Homo sapiens K4EN11 (GAPDH)

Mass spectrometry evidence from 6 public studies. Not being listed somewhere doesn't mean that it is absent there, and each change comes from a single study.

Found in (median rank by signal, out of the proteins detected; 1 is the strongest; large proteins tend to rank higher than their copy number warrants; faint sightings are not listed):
gingival fibroblasts (Homo sapiens with Human alphaherpesvirus 1) [rank 810 of 5200 (1 study)]
GAMG cells [rank 1300 of 7400 (1 study)]
HMC3 cells [rank 1700 of 8200 (1 study)]
U-87 MG cells [rank 1800 of 7400 (1 study)]
colon organoids [rank 1300 of 2200 (1 study)]
HaCaT cells [rank 3200 of 8400 (1 study)]
MCF7 cells [rank 4700 of 8600 (2 studies, 3200 to 6200)]

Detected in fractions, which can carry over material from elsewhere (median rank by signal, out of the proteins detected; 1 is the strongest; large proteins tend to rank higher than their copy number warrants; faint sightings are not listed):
A549 cells, late endosomes (Homo sapiens with Influenza A virus) [rank 640 of 7200 (1 study)]

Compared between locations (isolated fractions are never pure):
late vs early endosomes, infected without amphotericin B [Homo sapiens A549 cells]: 8× higher (n=3)